== REG3G (Regenerating islet-derived protein 3-gamma), Homo sapiens ==

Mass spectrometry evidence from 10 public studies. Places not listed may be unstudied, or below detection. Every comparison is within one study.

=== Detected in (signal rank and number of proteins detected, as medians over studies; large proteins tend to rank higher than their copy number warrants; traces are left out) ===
seminal plasma [no. 110 of 780 (1 study)]
semen [no. 220 of 1300 (2 studies, 140 to 300)]
exocrine pancreas [no. 960 of 6700 (1 study)]
sperm [no. 900 of 3200 (6 studies, 270 to 1500)]
exocrine pancreas parenchyma [no. 2500 of 5900 (1 study)]
pancreatic islets [no. 3000 of 6900 (1 study)]
pancreatic tumor [no. 4100 of 7600 (1 study)]

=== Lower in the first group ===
neoplastic parenchyma vs histologically healthy acinar parenchyma [microdissected parenchymal regions of pancreas from pancreatic ductal adenocarcinoma patients]: 6.9-fold (n=9)